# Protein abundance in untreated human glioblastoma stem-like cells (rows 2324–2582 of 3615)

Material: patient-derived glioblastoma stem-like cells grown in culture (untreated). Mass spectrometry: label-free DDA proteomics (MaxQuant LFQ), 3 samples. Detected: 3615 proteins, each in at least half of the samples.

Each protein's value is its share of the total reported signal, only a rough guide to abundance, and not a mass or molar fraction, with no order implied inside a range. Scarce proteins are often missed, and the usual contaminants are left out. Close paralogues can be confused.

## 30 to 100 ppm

| gene | accession | protein |
| --- | --- | --- |
| AAMP | Q13685 | Angio-associated migratory cell protein |
| ABAT | P80404 | 4-aminobutyrate aminotransferase, mitochondrial |
| ACAD9 | Q9H845 | Complex I assembly factor ACAD9, mitochondrial |
| ACADSB | P45954 | Short/branched chain specific acyl-CoA dehydrogenase, mitochondrial |
| ACO1 | P21399 | Cytoplasmic aconitate hydratase |
| ACOT13 | Q9NPJ3 | Acyl-coenzyme A thioesterase 13 |
| ACOT9 | Q9Y305 | Acyl-coenzyme A thioesterase 9, mitochondrial |
| ACYP1 | P07311 | Acylphosphatase-1 |
| ADISSP | Q9GZN8 | Adipose-secreted signaling protein |
| ADK | P55263 | Adenosine kinase |
| ADPGK | Q9BRR6 | ADP-dependent glucokinase |
| ADPRS | Q9NX46 | ADP-ribosylhydrolase ARH3 |
| ALDH16A1 | Q8IZ83 | Aldehyde dehydrogenase family 16 member A1 |
| ANLN | Q9NQW6 | Anillin |
| ANXA7 | P20073 | Annexin A7 |
| AP2M1 | Q96CW1 | AP-2 complex subunit mu |
| APOBEC3C | Q9NRW3 | DNA dC->dU-editing enzyme APOBEC-3C |
| APP | P05067 | Amyloid-beta precursor protein |
| ARFGAP1 | Q8N6T3 | ADP-ribosylation factor GTPase-activating protein 1 |
| ARFGEF3 | Q5TH69 | Brefeldin A-inhibited guanine nucleotide-exchange protein 3 |
| ARHGEF1 | Q92888 | Rho guanine nucleotide exchange factor 1 |
| ARHGEF2 | Q92974 | Rho guanine nucleotide exchange factor 2 |
| ARHGEF7 | Q14155 | Rho guanine nucleotide exchange factor 7 |
| ARMCX1 | Q9P291 | Armadillo repeat-containing X-linked protein 1 |
| ARMCX3 | Q9UH62 | Armadillo repeat-containing X-linked protein 3 |
| ASCC2 | Q9H1I8 | Activating signal cointegrator 1 complex subunit 2 |
| ATG4B | Q9Y4P1 | Cysteine protease ATG4B |
| ATG5 | Q9H1Y0 | Autophagy protein 5 |
| ATL2 | Q8NHH9 | Atlastin-2 |
| ATP6V0A2 | Q9Y487 | V-type proton ATPase 116 kDa subunit a 2 |
| ATP6V1D | Q9Y5K8 | V-type proton ATPase subunit D |
| ATXN7L3B | Q96GX2 | Ataxin-7-like protein 3B |
| BAZ1A | Q9NRL2 | Bromodomain adjacent to zinc finger domain protein 1A |
| BIRC6 | Q9NR09 | Dual E2 ubiquitin-conjugating enzyme/E3 ubiquitin-protein ligase BIRC6 |
| BPHL | Q86WA6 | Serine hydrolase BPHL |
| BRD3 | Q15059 | Bromodomain-containing protein 3 |
| BRK1 | Q8WUW1 | Protein BRICK1 |
| C8orf82 | Q6P1X6 | UPF0598 protein C8orf82 |
| CAPN2 | P17655 | Calpain-2 catalytic subunit |
| CASK | O14936 | Peripheral plasma membrane protein CASK |
| CAST | P20810 | Calpastatin |
| CCDC12 | Q8WUD4 | Coiled-coil domain-containing protein 12 |
| CCNT1 | O60563 | Cyclin-T1 |
| CD2BP2 | O95400 | CD2 antigen cytoplasmic tail-binding protein 2 |
| CDC34 | P49427 | Ubiquitin-conjugating enzyme E2 R1 |
| CDK5RAP3 | Q96JB5 | CDK5 regulatory subunit-associated protein 3 |
| CHAF1A | Q13111 | Chromatin assembly factor 1 subunit A |
| CHMP7 | Q8WUX9 | Charged multivesicular body protein 7 |
| CHP1 | Q99653 | Calcineurin B homologous protein 1 |
| CHRAC1 | Q9NRG0 | Chromatin accessibility complex protein 1 |
| CKS1B | P61024 | Cyclin-dependent kinases regulatory subunit 1 |
| CLASP1 | Q7Z460 | CLIP-associating protein 1 |
| CNOT2 | Q9NZN8 | CCR4-NOT transcription complex subunit 2 |
| COA4 | Q9NYJ1 | Cytochrome c oxidase assembly factor 4 homolog, mitochondrial |
| COPS7B | Q9H9Q2 | COP9 signalosome complex subunit 7b |
| CRAT | P43155 | Carnitine O-acetyltransferase |
| CRELD2 | Q6UXH1 | Protein disulfide isomerase CRELD2 |
| CTNNB1 | P35222 | Catenin beta-1 |
| CYB5A | P00167 | Cytochrome b5 |
| CYB5R1 | Q9UHQ9 | NADH-cytochrome b5 reductase 1 |
| DCP1A | Q9NPI6 | mRNA-decapping enzyme 1A |
| DCTN3 | O75935 | Dynactin subunit 3 |
| DDX47 | Q9H0S4 | Probable ATP-dependent RNA helicase DDX47 |
| DIMT1 | Q9UNQ2 | Dimethyladenosine transferase |
| DIS3 | Q9Y2L1 | Exosome complex exonuclease RRP44 |
| DNAJC2 | Q99543 | DnaJ homolog subfamily C member 2 |
| DPM3 | Q9P2X0 | Dolichol-phosphate mannosyltransferase subunit 3 |
| DTD1 | Q8TEA8 | D-aminoacyl-tRNA deacylase 1 |
| ELP2 | Q6IA86 | Elongator complex protein 2 |
| ELP3 | Q9H9T3 | Elongator complex protein 3 |
| EMC1 | Q8N766 | ER membrane protein complex subunit 1 |
| EMC7 | Q9NPA0 | Endoplasmic reticulum membrane protein complex subunit 7 |
| EPS8 | Q12929 | Epidermal growth factor receptor kinase substrate 8 |
| ERAP1 | Q9NZ08 | Endoplasmic reticulum aminopeptidase 1 |
| ERLIN1 | O75477 | Erlin-1 |
| EXOSC5 | Q9NQT4 | Exosome complex component RRP46 |
| FAM114A2 | Q9NRY5 | Protein FAM114A2 |
| FAM120A | Q9NZB2 | Constitutive coactivator of PPAR-gamma-like protein 1 |
| FBXO7 | Q9Y3I1 | F-box only protein 7 |
| FERMT2 | Q96AC1 | Fermitin family homolog 2 |
| FKBP5 | Q13451 | Peptidyl-prolyl cis-trans isomerase FKBP5 |
| FOXK1 | P85037 | Forkhead box protein K1 |
| FSD1 | Q9BTV5 | Fibronectin type III and SPRY domain-containing protein 1 |
| GATAD2B | Q8WXI9 | Transcriptional repressor p66-beta |
| GBE1 | Q04446 | 1,4-alpha-glucan-branching enzyme |
| GEMIN2 | O14893 | Gem-associated protein 2 |
| GGA1 | Q9UJY5 | ADP-ribosylation factor-binding protein GGA1 |
| GID8 | Q9NWU2 | Glucose-induced degradation protein 8 homolog |
| GNAI1 | P63096 | Guanine nucleotide-binding protein G(i) subunit alpha-1 |
| GNL2 | Q13823 | Nucleolar GTP-binding protein 2 |
| GNL3L | Q9NVN8 | Guanine nucleotide-binding protein-like 3-like protein |
| GON7 | Q9BXV9 | EKC/KEOPS complex subunit GON7 |
| GPN1 | Q9HCN4 | GPN-loop GTPase 1 |
| GPT2 | Q8TD30 | Alanine aminotransferase 2 |
| GSK3B | P49841 | Glycogen synthase kinase-3 beta |
| GTF3C5 | Q9Y5Q8 | General transcription factor 3C polypeptide 5 |
| GTPBP10 | A4D1E9 | GTP-binding protein 10 |
| GYG1 | P46976 | Glycogenin-1 |
| HPCAL1/HPCA | P37235 | Hippocalcin-like protein 1 |
| HSDL2 | Q6YN16 | Hydroxysteroid dehydrogenase-like protein 2 |
| HSPA13 | P48723 | Heat shock 70 kDa protein 13 |
| IGF2BP2 | Q9Y6M1 | Insulin-like growth factor 2 mRNA-binding protein 2 |
| IK | Q13123 | Protein Red |
| IKBIP | Q70UQ0 | Inhibitor of nuclear factor kappa-B kinase-interacting protein |
| IMPA1 | P29218 | Inositol monophosphatase 1 |
| IPO8 | O15397 | Importin-8 |
| ISOC2 | Q96AB3 | Isochorismatase domain-containing protein 2 |
| KDM3B | Q7LBC6 | Lysine-specific demethylase 3B |
| KIF1A | Q12756 | Kinesin-like protein KIF1A |
| KIF5C | O60282 | Kinesin heavy chain isoform 5C |
| KIFBP | Q96EK5 | KIF-binding protein |
| KLC4 | Q9NSK0 | Kinesin light chain 4 |
| LARP4 | Q71RC2 | La-related protein 4 |
| LARP7 | Q4G0J3 | La-related protein 7 |
| LAS1L | Q9Y4W2 | Ribosomal biogenesis protein LAS1L |
| LCLAT1 | Q6UWP7 | Lysocardiolipin acyltransferase 1 |
| LGMN | Q99538 | Legumain |
| LIMD1 | Q9UGP4 | LIM domain-containing protein 1 |
| LIPA | P38571 | Lysosomal acid lipase/cholesteryl ester hydrolase |
| LSM14A | Q8ND56 | Protein LSM14 homolog A |
| LTN1 | O94822 | E3 ubiquitin-protein ligase listerin |
| LZIC | Q8WZA0 | Protein LZIC |
| MACROD1 | Q9BQ69 | ADP-ribose glycohydrolase MACROD1 |
| MAD2L1 | Q13257 | Mitotic spindle assembly checkpoint protein MAD2A |
| MAGEC1 | O60732 | Melanoma-associated antigen C1 |
| MAN2B1 | O00754 | Lysosomal alpha-mannosidase |
| MAPRE2 | Q15555 | Microtubule-associated protein RP/EB family member 2 |
| MCAT | Q8IVS2 | Malonyl-CoA-acyl carrier protein transacylase, mitochondrial |
| MEMO1 | Q9Y316 | Protein MEMO1 |
| METTL1 | Q9UBP6 | tRNA (guanine-N(7)-)-methyltransferase |
| METTL16 | Q86W50 | RNA N(6)-adenosine-methyltransferase METTL16 |
| MFAP1 | P55081 | Microfibrillar-associated protein 1 |
| MGME1 | Q9BQP7 | Mitochondrial genome maintenance exonuclease 1 |
| MGMT | P16455 | Methylated-DNA--protein-cysteine methyltransferase |
| MOB1A/MOB1B | Q9H8S9 | MOB kinase activator 1A |
| MRPL32 | Q9BYC8 | Large ribosomal subunit protein bL32m |
| MRPL41 | Q8IXM3 | Large ribosomal subunit protein mL41 |
| MRPL45 | Q9BRJ2 | Large ribosomal subunit protein mL45 |
| MRPS14 | O60783 | Small ribosomal subunit protein uS14m |
| MRPS26 | Q9BYN8 | Small ribosomal subunit protein mS26 |
| MRRF | Q96E11 | Ribosome-recycling factor, mitochondrial |
| MYH14 | Q7Z406 | Myosin-14 |
| NCSTN | Q92542 | Nicastrin |
| NDRG3 | Q9UGV2 | Protein NDRG3 |
| NDUFA9 | Q16795 | NADH dehydrogenase [ubiquinone] 1 alpha subcomplex subunit 9, mitochondrial |
| NELFE | P18615 | Negative elongation factor E |
| NENF | Q9UMX5 | Neudesin |
| NFIC | P08651 | Nuclear factor 1 C-type |
| NHERF1 | O14745 | Na(+)/H(+) exchange regulatory cofactor NHE-RF1 |
| NMNAT1 | Q9HAN9 | Nicotinamide/nicotinic acid mononucleotide adenylyltransferase 1 |
| NSA2 | O95478 | Ribosome biogenesis protein NSA2 homolog |
| NSD2 | O96028 | Histone-lysine N-methyltransferase NSD2 |
| P3H1 | Q32P28 | Prolyl 3-hydroxylase 1 |
| PBRM1 | Q86U86 | Protein polybromo-1 |
| PCK2 | Q16822 | Phosphoenolpyruvate carboxykinase [GTP], mitochondrial |
| PDCD10 | Q9BUL8 | Programmed cell death protein 10 |
| PDCL3 | Q9H2J4 | Phosducin-like protein 3 |
| PGP | A6NDG6 | Glycerol-3-phosphate phosphatase |
| PHYHIPL | Q96FC7 | Phytanoyl-CoA hydroxylase-interacting protein-like |
| PIGT | Q969N2 | GPI-anchor transamidase component PIGT |
| PINX1 | Q96BK5 | PIN2/TERF1-interacting telomerase inhibitor 1 |
| PLCH1 | Q4KWH8 | 1-phosphatidylinositol 4,5-bisphosphate phosphodiesterase eta-1 |
| POLR2D | O15514 | DNA-directed RNA polymerase II subunit RPB4 |
| POLR2J/POLR2J3/POLR2J2 | P52435 | DNA-directed RNA polymerase II subunit RPB11-a |
| PPFIBP1 | Q86W92 | Liprin-beta-1 |
| PPME1 | Q9Y570 | Protein phosphatase methylesterase 1 |
| PPP4R2 | Q9NY27 | Serine/threonine-protein phosphatase 4 regulatory subunit 2 |
| PPP4R3A | Q6IN85 | Serine/threonine-protein phosphatase 4 regulatory subunit 3A |
| PREB | Q9HCU5 | Guanine nucleotide-exchange factor SEC12 |
| PREP | P48147 | Prolyl endopeptidase |
| PRKACA | P17612 | cAMP-dependent protein kinase catalytic subunit alpha |
| PRPSAP1 | Q14558 | Phosphoribosyl pyrophosphate synthase-associated protein 1 |
| PSME3IP1 | Q9GZU8 | PSME3-interacting protein |
| PSME4 | Q14997 | Proteasome activator complex subunit 4 |
| PTDSS2 | Q9BVG9 | Phosphatidylserine synthase 2 |
| PYM1 | Q9BRP8 | Partner of Y14 and mago |
| RAB3GAP1 | Q15042 | Rab3 GTPase-activating protein catalytic subunit |
| RBM26 | Q5T8P6 | RNA-binding protein 26 |
| RBM28 | Q9NW13 | RNA-binding protein 28 |
| RBM34 | A2A2V2 | RNA binding motif protein 34 |
| RBX1 | P62877 | E3 ubiquitin-protein ligase RBX1 |
| REEP4 | Q9H6H4 | Receptor expression-enhancing protein 4 |
| RMDN3 | Q96TC7 | Regulator of microtubule dynamics protein 3 |
| RNF114 | Q9Y508 | E3 ubiquitin-protein ligase RNF114 |
| RNF2 | Q99496 | E3 ubiquitin-protein ligase RING2 |
| RNMT | O43148 | mRNA cap guanine-N(7) methyltransferase |
| RPP30 | P78346 | Ribonuclease P protein subunit p30 |
| RPS6KA3 | P51812 | Ribosomal protein S6 kinase alpha-3 |
| RRP15 | Q9Y3B9 | RRP15-like protein |
| RRP9 | O43818 | U3 small nucleolar RNA-interacting protein 2 |
| RSBN1L | Q6PCB5 | Lysine-specific demethylase RSBN1L |
| RSRC2 | Q7L4I2 | Arginine/serine-rich coiled-coil protein 2 |
| RTF2 | Q9BY42 | Replication termination factor 2 |
| RTKN | Q9BST9 | Rhotekin |
| RTL8C/RTL8A/RTL8B | A6ZKI3 | Retrotransposon Gag-like protein 8C |
| RWDD1 | Q9H446 | RWD domain-containing protein 1 |
| SCAF11 | Q99590 | Protein SCAF11 |
| SDHB | P21912 | Succinate dehydrogenase [ubiquinone] iron-sulfur subunit, mitochondrial |
| SELENOO | Q9BVL4 | Protein adenylyltransferase SelO, mitochondrial |
| SH3GLB1 | Q9Y371 | Endophilin-B1 |
| SHMT1 | P34896 | Serine hydroxymethyltransferase, cytosolic |
| SKIC3 | Q6PGP7 | Superkiller complex protein 3 |
| SLAIN2 | Q9P270 | SLAIN motif-containing protein 2 |
| SMAP1 | Q8IYB5 | Stromal membrane-associated protein 1 |
| SMAP2 | Q8WU79 | Stromal membrane-associated protein 2 |
| SMARCE1 | Q969G3 | SWI/SNF-related matrix-associated actin-dependent regulator of chromatin subfamily E member 1 |
| SNX4 | O95219 | Sorting nexin-4 |
| SORBS3 | O60504 | Vinexin |
| SPART | Q8N0X7 | Spartin |
| STIM1 | Q13586 | Stromal interaction molecule 1 |
| STRIP1 | Q5VSL9 | Striatin-interacting protein 1 |
| STRN3 | Q13033 | Striatin-3 |
| SUPT5H | O00267 | Transcription elongation factor SPT5 |
| SUPT6H | Q7KZ85 | Transcription elongation factor SPT6 |
| TAF10 | Q12962 | Transcription initiation factor TFIID subunit 10 |
| TAGLN3 | Q9UI15 | Transgelin-3 |
| TAPBP | O15533 | Tapasin |
| TCAF1 | Q9Y4C2 | TRPM8 channel-associated factor 1 |
| TEX2 | Q8IWB9 | Testis-expressed protein 2 |
| TEX264 | Q9Y6I9 | Testis-expressed protein 264 |
| TFIP11 | Q9UBB9 | Tuftelin-interacting protein 11 |
| TIMM23/TIMM23B | O14925 | Mitochondrial import inner membrane translocase subunit Tim23 |
| TIPRL | O75663 | TIP41-like protein |
| TMED1 | Q13445 | Transmembrane emp24 domain-containing protein 1 |
| TMEM201 | Q5SNT2 | Transmembrane protein 201 |
| TMT1A | Q9H8H3 | Thiol S-methyltransferase TMT1A |
| TNS3 | Q68CZ2 | Tensin-3 |
| TOR1AIP1 | Q5JTV8 | Torsin-1A-interacting protein 1 |
| TP53I3 | Q53FA7 | Quinone oxidoreductase PIG3 |
| TRIM2 | Q9C040 | Tripartite motif-containing protein 2 |
| TRIP13 | Q15645 | Pachytene checkpoint protein 2 homolog |
| TTC4 | O95801 | Tetratricopeptide repeat protein 4 |
| TTI1 | O43156 | TELO2-interacting protein 1 homolog |
| TXNDC9 | O14530 | Thioredoxin domain-containing protein 9 |
| UBE4A | Q14139 | Ubiquitin conjugation factor E4 A |
| UBFD1 | O14562 | Ubiquitin domain-containing protein UBFD1 |
| UBL4A | P11441 | Ubiquitin-like protein 4A |
| UBXN4 | Q92575 | UBX domain-containing protein 4 |
| UBXN6 | Q9BZV1 | UBX domain-containing protein 6 |
| UBXN7 | O94888 | UBX domain-containing protein 7 |
| UFL1 | O94874 | E3 UFM1-protein ligase 1 |
| UQCC2 | Q9BRT2 | Ubiquinol-cytochrome c reductase complex assembly factor 2 |
| USP9X | Q93008 | Ubiquitin carboxyl-terminal hydrolase 9X |
| UTP15 | Q8TED0 | U3 small nucleolar RNA-associated protein 15 homolog |
| UTP3 | Q9NQZ2 | Something about silencing protein 10 |
| VAC14 | Q08AM6 | Protein VAC14 homolog |
| VKORC1L1 | Q8N0U8 | Vitamin K epoxide reductase complex subunit 1-like protein 1 |
| VMP1 | Q96GC9 | Vacuole membrane protein 1 |
| VPS28 | Q9UK41 | Vacuolar protein sorting-associated protein 28 homolog |
| VTI1B | Q9UEU0 | Vesicle transport through interaction with t-SNAREs homolog 1B |
| WASHC4 | Q2M389 | WASH complex subunit 4 |
| WDR3 | Q9UNX4 | WD repeat-containing protein 3 |
| WDR74 | Q6RFH5 | WD repeat-containing protein 74 |
| WDR82 | Q6UXN9 | WD repeat-containing protein 82 |
| WTAP | Q15007 | Pre-mRNA-splicing regulator WTAP |
| YME1L1 | Q96TA2 | ATP-dependent zinc metalloprotease YME1L1 |
| YY1/YY2 | P25490 | Transcriptional repressor protein YY1 |
| ZC3H18 | Q86VM9 | Zinc finger CCCH domain-containing protein 18 |
| ZMYM3 | Q14202 | Zinc finger MYM-type protein 3 |